# Rdh1 (NADP-retinol dehydrogenase), Drosophila melanogaster

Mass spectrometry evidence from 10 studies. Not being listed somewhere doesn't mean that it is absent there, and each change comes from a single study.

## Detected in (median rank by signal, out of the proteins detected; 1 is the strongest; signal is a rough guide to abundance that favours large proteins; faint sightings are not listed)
- S2R+ cells: rank 200 of 4200 (1 study)
- midgut: rank 500 of 1900 (2 studies, 480 to 520)
- testis: rank 1100 of 5700 (1 study)
- prepupa: rank 1200 of 6900 (1 study)
- larva: rank 1600 of 5100 (2 studies, 690 to 2500)
- head: rank 2600 of 5300 (1 study)

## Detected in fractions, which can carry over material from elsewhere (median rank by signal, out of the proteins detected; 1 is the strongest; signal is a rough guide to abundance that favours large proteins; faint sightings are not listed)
- S2 cells, lipid droplets: rank 17 of 4100 (1 study)

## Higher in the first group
- P. entomophila infection (16 h) vs uninfected — dissected guts of adult male Drosophila melanogaster — 1.5x (n=5)
- P. entomophila infection (16 h) vs uninfected — dissected guts of adult female Drosophila melanogaster — 2.1x (n=5)
- POLγ exonuclease-deficient mtDNA mutator vs tamas wild-type control — whole third instar Drosophila melanogaster larvae — 4.6x (n=4)
- heterozygous dilp1 mutation vs mtDNA mutator alone — whole third instar Drosophila melanogaster larvae — 1.7x (n=4)
- Lsp2 knockdown vs control — Drosophila melanogaster prepupae — 1.7x (n=6)
- Virilizer knockdown vs lacZ control knockdown — Drosophila S2R+ cells — 1.5x (n=4)
- RpS3 heterozygous mutant vs wild type — wing imaginal discs of third-instar larvae of Drosophila melanogaster — 9.5x (n=3)

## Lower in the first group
- additional heterozygous Xrp1 M2-73 mutation vs RpS3 heterozygous mutant alone — wing imaginal discs of third-instar larvae of Drosophila melanogaster — 3.9x (n=3)